**Homo sapiens Transient receptor potential cation channel subfamily M member 7 (TRPM7)**

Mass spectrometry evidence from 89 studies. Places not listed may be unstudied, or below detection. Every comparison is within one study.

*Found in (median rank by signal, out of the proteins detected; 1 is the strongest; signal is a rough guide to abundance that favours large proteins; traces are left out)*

• epiretinal membrane  rank 400 of 1200 (1 study)
• iPSC-derived retinal pigment epithelium  rank 1600 of 7600 (1 study)
• D283 Med cells  rank 2700 of 9600 (1 study)
• THP-1 macrophages (Homo sapiens with Vaccinia virus)  rank 2700 of 7200 (1 study)
• JJN-3 cells  rank 3200 of 8400 (1 study)
• MCF7 cells  rank 3200 of 8000 (6 studies, 900 to 4700)
• RC-K8 cells  rank 3400 of 7800 (1 study)
• proximal tubular epithelial cells  rank 3200 of 6400 (1 study)
• KBM-7 cells  rank 3700 of 7500 (1 study)
• K562 cells  rank 3900 of 8100 (1 study)
• NALM-6 cells  rank 4000 of 8100 (1 study)
• SEM cells  rank 4000 of 8100 (1 study)
• K029A cells  rank 3700 of 6600 (1 study)
• BT-20 cells  rank 4200 of 8100 (1 study)
• monocyte-derived macrophages  rank 3600 of 5700 (1 study)
• MEL202 R625G-DEG cells  rank 4300 of 7900 (1 study)
• A549 cells (Homo sapiens with Influenza A virus)  rank 4500 of 8600 (1 study)
• mesenchymal stem cells  rank 4000 of 6900 (2 studies, 4000 to 4100)
• NCI-H929 cells  rank 4600 of 8500 (1 study)
• induced pluripotent stem cells  rank 4900 of 9600 (2 studies, 3400 to 6400)
• HPAC cells  rank 4000 of 6100 (1 study)
• SW620 cells  rank 4500 of 7900 (1 study)
• HAP1 cells  rank 4300 of 7100 (1 study)
• HaCaT cells (Homo sapiens with Human alphaherpesvirus 1)  rank 4200 of 6600 (1 study)
• HT-29 cells  rank 5000 of 9100 (3 studies, 2300 to 6500)
• SW480 cells  rank 4700 of 7900 (1 study)
• HCT116 cells  rank 5600 of 11000 (1 study)
• ARPE-19 cells  rank 4900 of 8300 (1 study)
• U937 cells  rank 4400 of 6400 (1 study)
• MM.1S cells  rank 5000 of 8300 (1 study)
• CD4+ T cells  rank 4800 of 7700 (1 study)
• SK-MEL-28 cells  rank 5700 of 11000 (1 study)
• iPSC-derived cardiomyocytes  rank 6000 of 11000 (1 study)
• OV231 cells  rank 4800 of 7200 (1 study)
• valve interstitial cells  rank 5000 of 7600 (1 study)
• cultured breast cell line  rank 4800 of 6900 (1 study)
• Ewing sarcoma cells  rank 4900 of 7300 (1 study)
• KCNR cells  rank 5400 of 8700 (1 study)
• DAOY cells  rank 4900 of 7000 (1 study)
• HaCaT cells  rank 5100 of 7500 (2 studies, 4500 to 5600)
• 1321N1 cells  rank 6100 of 11000 (1 study)
• KYSE-270 cells  rank 5400 of 8300 (1 study)
• kidney tubular epithelial cells  rank 5900 of 9200 (1 study)
• OCI-Ly1 cells  rank 5500 of 7900 (1 study)
• embryoid bodies  rank 6100 of 9500 (1 study)
• Huh7 cells  rank 6600 of 11000 (1 study)
• SH-SY5Y cells  rank 6000 of 9000 (4 studies, 3400 to 6500)
• Merkel cell carcinoma xenograft tumor (Homo sapiens with Mus musculus)  rank 6600 of 11000 (1 study)
• IMR-90 cells  rank 6000 of 8800 (1 study)
• COR-L24 cells  rank 5900 of 8500 (1 study)
• HT-1080 cells  rank 6100 of 8900 (1 study)
• MDA-MB-468 cells  rank 7000 of 11000 (1 study)
• HEK293 cells  rank 7000 of 11000 (1 study)

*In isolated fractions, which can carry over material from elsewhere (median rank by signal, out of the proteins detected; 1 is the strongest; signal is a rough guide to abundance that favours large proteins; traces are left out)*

• SEM cells, cell surface  rank 190 of 2400 (1 study)
• SUP-B15 cells, cell surface  rank 250 of 2300 (1 study)
• plasma cells, cell surface  rank 330 of 3500 (1 study)
• REH cells, cell surface  rank 390 of 2300 (1 study)
• TOM-1 cells, cell surface  rank 400 of 2300 (1 study)
• BEL-1 cells, cell surface  rank 470 of 2300 (1 study)
• BV-173 cells, cell surface  rank 560 of 2500 (1 study)
• EBV B lymphoblastoid cells, cell surface  rank 780 of 2700 (1 study)

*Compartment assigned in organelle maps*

• plasma membrane  HCC827 cells, NCI-H322 cells, HEK293 cells

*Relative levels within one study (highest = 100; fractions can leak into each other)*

• BT-20 cells 100, MCF7 cells 98, HCC1143 cells 59, HCC1419 cells 50, down to MDA-MB-157 cells 40
• SEM cells cell surface 100, SUP-B15 cells cell surface 58, TOM-1 cells cell surface 42, REH cells cell surface 36, down to RS4;11 cells cell surface 10
• fractions of HEK293T cells: REEP5-positive ER membrane vesicles 100, microsomes 21, whole 8
• fractions of HEK293T cells: SEC61b-positive ER membrane vesicles 100, microsomes 39, whole 21

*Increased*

• embryoid body differentiation vs undifferentiated stem cells, in embryoid bodies differentiated from human HS980 embryonic stem cells vs human HS980 embryonic stem cells: 1.6x (n=3)
• LYSET knockout vs wild type, in lysosomes purified from human HEK293T cells: 2.3x (n=3)
• Torin2 (24 h) vs DMSO, in human HMC3 microglial cells: 1.7x (n=3)
• 10 mM FAC vs untreated, in human Huh7 hepatoma cells: 1.7x (n=4)
• 10 mM FAC with copper vs untreated, in human Huh7 hepatoma cells: 2.1x (n=4)
• iPSC 201B7 vs parental dermal fibroblasts, in human induced pluripotent stem cells 201B7 vs human dermal fibroblasts HDF1388 in culture: 2.7x (n=3)
• day 7 of differentiation vs day 0 iPSCs, in human Ff-I01 iPSCs differentiated into hepatocyte-like cells in 2D culture: 1.8x (n=3)
• day 9 of differentiation vs day 0 iPSCs, in human Ff-I01 iPSCs differentiated into hepatocyte-like cells in 2D culture: 2x (n=3)
• day 11 of differentiation vs day 0 iPSCs, in human Ff-I01 iPSCs differentiated into hepatocyte-like cells in 2D culture: 2.2x (n=3)
• day 13 of differentiation vs day 0 iPSCs, in human Ff-I01 iPSCs differentiated into hepatocyte-like cells in 2D culture: 2.9x (n=3); this study has 2 more such comparisons
• ATP6V1E1 knockdown vs non-targeting control, in lysosomes isolated by Lyso-IP from human K562 CRISPRi cells (total lysosomal extract): 1.4x (n=3)
• long-term estrogen-deprived (LTED) vs parental, both serum-starved and unstimulated, in human MCF7 breast cancer cells: 5.2x (n=3)
• long-term estrogen-deprived (LTED) cells in their own estrogen-free medium vs parental cells in normal medium, in human MCF7 breast cancer cells: 3.7x (n=3)
• long-term estrogen deprivation vs parental regular medium, in human MCF7 breast cancer cells: 11x (n=3)
• cisplatin-resistant vs cisplatin-sensitive, in human MDA-MB-231 triple-negative breast cancer cells: 1.5x (n=3)
• palbociclib (7 days) vs DMSO, in serum-containing medium, in human MDA-MB-231 breast cancer cells: 1.4x (n=2)
• olaparib plus abiraterone (24 h) vs untreated, in patient-derived organoids from metastatic prostate cancer (line B110L): 2.2x (n=2)
• olaparib plus abiraterone vs olaparib alone (24 h), in patient-derived organoids from metastatic prostate cancer (line B110L): 2.3x (n=2)
• prostratin vs untreated, in human U1 promonocytic cells latently infected with HIV-1: 1.3x (n=3)
• DON plus prostratin vs untreated, in human U1 promonocytic cells latently infected with HIV-1: 1.3x (n=3)
• temozolomide for 6 days vs untreated, in human U251 glioblastoma cells under continuous temozolomide treatment: 2.1x (n=5)
• temozolomide for 10 days vs untreated, in human U251 glioblastoma cells under continuous temozolomide treatment: 1.6x (n=5)
• prostratin vs untreated, in human U937 promonocytic cells: 1.4x (n=3)
• DON plus prostratin vs untreated, in human U937 promonocytic cells: 1.4x (n=3)

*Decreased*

• COX6B1 knockout vs wild type, in human HEK293 cells: 1.5x (n=3)
• DMAG-17 (3 days) vs untreated, in proliferative early-passage human IMR90 lung fibroblasts: 2.3x (n=3)
• day 60 vs day 5 of maturation, cTnC D65A mutant, in human iPSC-derived cardiomyocytes: quantified only in D65A day 5 (n=3)
• day 10 of neuronal differentiation vs undifferentiated iPSCs, in human KOLF2.1J iPSCs differentiated into neurons in culture: 1.6x (n=5)
• day 14 of neuronal differentiation vs undifferentiated iPSCs, in human KOLF2.1J iPSCs differentiated into neurons in culture: 2.4x (n=5)
• day 21 of neuronal differentiation vs undifferentiated iPSCs, in human KOLF2.1J iPSCs differentiated into neurons in culture: 2.1x (n=5)
• chronic BRAF-inhibitor resistant vs parental, both DMSO-treated, in human K029A melanoma cells: 2x (n=3)
• CL1-5 cell line vs CL1-0 cell line, in membrane proteins from human lung adenocarcinoma cell lines: 4.5x (n=3)

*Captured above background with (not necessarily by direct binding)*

• MyrPalm-BirA* with biotin vs non-targeted BirA*, in streptavidin pull-downs from human cells expressing MyrPalm-BirA* vs streptavidin pull-downs from human cells expressing BirA*: quantified only in MyrPalm plus biotin (n=3)
• biotin vs no biotin in MyrPalm-BirA* cells, in streptavidin pull-downs from sucrose-gradient fractions of human cells expressing MyrPalm-BirA*: quantified only in MyrPalm plus biotin (n=3)
• MyrPalm-BirA* with biotin vs non-targeted BirA*, in streptavidin pull-downs from sucrose-gradient fractions of human cells expressing MyrPalm-BirA* vs streptavidin pull-downs from sucrose-gradient fractions of human cells expressing BirA*: quantified only in MyrPalm plus biotin (n=2)
• biotinylated glycoproteins vs non-biotinylated background, parental cells, in cell surface of human 293T cells: quantified only in PAR surface (n=4)
• miniTurbo-CSNK1G1 (30 min biotin) vs miniTurbo-V5 alone (60 min biotin), in streptavidin pull-downs from human HEK293T cells: quantified only in CK1γ1 bait (n=3)
• PSMA4-BirA* pull-down vs BirA* alone, in streptavidin pull-downs from human HEK293T (Flp-In T-REx 293) cells with tetracycline-induced expression of the biotin ligase BirA*, grown with biotin: 3x (n=4)
• HILPDA-TurboID pull-down vs NES-TurboID pull-down, in streptavidin pull-downs from human RCC4 clear cell renal carcinoma cells expressing TurboID fusions: quantified only in HILPDA bait (n=2)
• NS2A BioID vs negative control, in BioID proximity-labelled proteins from human T-REx HEK293 cells: 11x (n=3)
• NS4B BioID vs negative control, in BioID proximity-labelled proteins from human T-REx HEK293 cells: 6.3x (n=4)
• APEX2-ULK1-K46I vs APEX2 alone, both tethered to mitochondria, in APEX2 proximity-labelling streptavidin pull-downs from human U2OS Flp-In T-REx cells expressing mitochondria-anchored FRB-FIS1: 3x (n=3)

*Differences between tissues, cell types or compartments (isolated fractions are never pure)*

• nucleus vs cytosol, in human neural stem cells: 1.7x higher (n=4)

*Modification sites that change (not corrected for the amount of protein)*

• S101 phosphorylation (Q96QT4): long-term estrogen-deprived (LTED) vs parental, both serum-starved and unstimulated, in human MCF7 breast cancer cells: 6.8x higher (n=3)
• S1301 phosphorylation (Q96QT4): 10% serum (10 min) vs untreated, in human cardiac myocytes (HCM) in culture: 2.2x lower (n=4)
• S1301 phosphorylation (Q96QT4): 10% serum (10 min) vs untreated, in human DLD-1 cells: 10x lower (n=4)
• S1301 phosphorylation (Q96QT4): 10% serum (10 min) vs untreated, in human ML-1 cells: 1.6x lower (n=4)
• S1387 phosphorylation (Q96QT4): 10% serum (10 min) vs untreated, in human DLD-1 cells: 2x lower (n=4)
• S1387 phosphorylation (Q96QT4): 10% serum (10 min) vs untreated, in human HaCaT cells: 2x lower (n=4)
• S1387 phosphorylation (Q96QT4): 10% serum (10 min) vs untreated, in human ML-1 cells: 1.7x lower (n=4)
• S1404 phosphorylation (Q96QT4): 10% serum (10 min) vs untreated, in human cardiac myocytes (HCM) in culture: 1.8x lower (n=4)
• S1404 phosphorylation (Q96QT4): long-term estrogen-deprived (LTED) cells in their own estrogen-free medium vs parental cells in normal medium, in human MCF7 breast cancer cells: 17x higher (n=3)
• S1404 phosphorylation (Q96QT4): 10% serum (10 min) vs untreated, in human ML-1 cells: 1.5x lower (n=4)
• S1446 phosphorylation (Q96QT4): 10% serum (10 min) vs untreated, in human DLD-1 cells: 2.9x lower (n=4)
• S1446 phosphorylation (Q96QT4): 10% serum (10 min) vs untreated, in human HaCaT cells: 2.1x lower (n=4)
• S1446 phosphorylation (Q96QT4): glucagon vs vehicle, in human hepatocellular carcinoma cells, phosphopeptide-enriched: 2.4x higher (n=4)
• S1446 phosphorylation (Q96QT4): 10% serum (10 min) vs untreated, in human ML-1 cells: 2x lower (n=4)
• S1463 phosphorylation (Q96QT4): 10% serum (10 min) vs untreated, in human cardiac myocytes (HCM) in culture: 3.5x lower (n=4)
• S1463 phosphorylation (Q96QT4): 10% serum (10 min) vs untreated, in human ML-1 cells: 3.7x lower (n=4)
• S1463 phosphorylation (Q96QT4): copanlisib plus subasumstat (24 h) vs vehicle control (24 h), in human pancreatic ductal adenocarcinoma cells: 1.7x higher (n=3)
• S1476 phosphorylation (Q96QT4): 10% serum (10 min) vs untreated, in human cardiac myocytes (HCM) in culture: 2.9x lower (n=4)
• S1476 phosphorylation (Q96QT4): 10% serum (10 min) vs untreated, in human DLD-1 cells: 2.9x lower (n=4)
• S1476 phosphorylation (Q96QT4): long-term estrogen-deprived (LTED) cells in their own estrogen-free medium vs parental cells in normal medium, in human MCF7 breast cancer cells: 16x higher (n=3)
• S1476 phosphorylation (Q96QT4): 10% serum (10 min) vs untreated, in human ML-1 cells: 3.2x lower (n=4)
• S1477 phosphorylation (Q96QT4): hypoxia and glucose deprivation vs normoxia and glucose-replete, in human 5637 bladder cancer cells: 2.1x higher (n=3)
• S1477 phosphorylation (Q96QT4): long-term estrogen-deprived (LTED) cells in their own estrogen-free medium vs parental cells in normal medium, in human MCF7 breast cancer cells: 22x higher (n=3)
• S1488 phosphorylation (Q96QT4): copanlisib plus subasumstat (24 h) vs vehicle control (24 h), in human pancreatic ductal adenocarcinoma cells: 2.7x higher (n=3)
• S1504 phosphorylation (Q96QT4): long-term estrogen-deprived (LTED) cells in their own estrogen-free medium vs parental cells in normal medium, in human MCF7 breast cancer cells: 18x higher (n=3)
• S1504 phosphorylation (Q96QT4): copanlisib plus subasumstat (24 h) vs vehicle control (24 h), in human pancreatic ductal adenocarcinoma cells: 1.7x higher (n=3)
• S1504 phosphorylation (Q96QT4): USP7 inhibitor (4 h) vs untreated, in human retinal pigment epithelial cells: 1.4x lower (n=2)
• S1504 phosphorylation (Q96QT4): okadaic acid vs untreated, in human retinal pigment epithelial cells: 2.2x lower (n=3)
• S1513 phosphorylation (Q96QT4): copanlisib plus subasumstat (24 h) vs vehicle control (24 h), in human pancreatic ductal adenocarcinoma cells: 2.4x higher (n=3)
• S1527 phosphorylation (Q96QT4): 10% serum (10 min) vs untreated, in human HaCaT cells: 2.2x lower (n=4)
• S1527 phosphorylation (Q96QT4): 10% serum (10 min) vs untreated, in human ML-1 cells: 2.2x lower (n=4)
• S1527 phosphorylation (Q96QT4): vvDD-IL2 vaccinia virus infection vs mock, in human PANC-1 pancreatic carcinoma cells: 1.4x higher (n=4)
• S1569 phosphorylation (Q96QT4): DYRK1A(WT)-SFB overexpression vs parental, in human RPE-1 retinal pigment epithelial cells: 1.4x higher (n=4)
• S1851 phosphorylation (Q96QT4): 10% serum (10 min) vs untreated, in human cardiac myocytes (HCM) in culture: 200x lower (n=4)
• S1851 phosphorylation (Q96QT4): copanlisib plus subasumstat (24 h) vs vehicle control (24 h), in human pancreatic ductal adenocarcinoma cells: 1.8x higher (n=3)
• S552 phosphorylation (Q96QT4): 10% serum (10 min) vs untreated, in human cardiac myocytes (HCM) in culture: 10x higher (n=4)
• S552 phosphorylation (Q96QT4): 10% serum (10 min) vs untreated, in human HaCaT cells: 5.1x higher (n=4)
• T1830 phosphorylation (Q96QT4): 30 min anti-IgM stimulation vs unstimulated, both with DMSO solvent, in human BL-2 Burkitt lymphoma cells: 1.5x higher (n=2)
• T555 phosphorylation (Q96QT4): copanlisib plus subasumstat (24 h) vs vehicle control (24 h), in human pancreatic ductal adenocarcinoma cells: 2.4x higher (n=3)
• T555 phosphorylation (Q96QT4): additional 10% serum (10 min) vs untreated, in human SU-DHL-4 cells: 5x higher (n=4)
• T555 phosphorylation (Q96QT4): LB-100 (4 µM, 12 h) vs untreated, in human SW-480 colorectal adenocarcinoma cells: 1.7x lower (n=4)